## PF3D7_1310200, Uncharacterized protein in Plasmodium falciparum

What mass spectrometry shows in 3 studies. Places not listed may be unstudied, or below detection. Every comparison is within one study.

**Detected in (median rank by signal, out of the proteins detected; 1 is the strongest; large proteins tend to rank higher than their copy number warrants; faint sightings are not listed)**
* cultured cells (Plasmodium falciparum with Homo sapiens) [no. 1400 of 2500 (1 study)]
* cultured cells [no. 2000 of 3500 (1 study)]
* gametocytes [no. 3000 of 4300 (1 study)]